# Intracellular metabolites of human BT-474 breast cancer cells after 24 h of 0.05 µM rotenone

BT-474 is a HER2-amplified, oestrogen-receptor-positive human breast carcinoma line. Here the cells were exposed to 0.05 µM rotenone, a potent inhibitor of mitochondrial Complex I, or to DMSO vehicle for 24 h, then extracted with cold methanol. A targeted panel of amino acids, cofactors, vitamins and acyl-CoAs was measured.

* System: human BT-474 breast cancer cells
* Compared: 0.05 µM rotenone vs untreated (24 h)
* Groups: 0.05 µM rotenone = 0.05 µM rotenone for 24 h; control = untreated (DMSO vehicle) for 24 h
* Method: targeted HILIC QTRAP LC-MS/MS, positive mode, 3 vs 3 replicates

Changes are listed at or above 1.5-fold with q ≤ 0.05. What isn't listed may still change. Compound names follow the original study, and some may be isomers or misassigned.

Of 36 compounds tested, 6 were higher and 4 lower in “0.05 µM rotenone” than in “control”.

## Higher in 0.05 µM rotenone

| name | fold change | same direction in |
| --- | --- | --- |
| 4-Aminobenzoic acid | 2.8x | 3/3 |
| Lysine | 2.7x | 3/3 |
| NADH | 2.1x | 3/3 |
| Citrulline | 1.9x | 3/3 |
| Folic acid | 1.6x | 3/3 |
| Valine | 1.6x | 3/3 |

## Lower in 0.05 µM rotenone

| metabolite | fold change | same direction in |
| --- | --- | --- |
| Malonyl-CoA | 3.9x | 3/3 |
| Asparagine | 1.8x | 3/3 |
| Pantothenic acid | 1.7x | 3/3 |
| Cyanocobalamin | 1.7x | 3/3 |

Even at this low concentration NADH is higher and malonyl-CoA markedly lower, consistent with blocked NADH oxidation limiting the acetyl-CoA supply for fatty acid synthesis. Cyanocobalamin is measured at trace levels, so its change is less certain.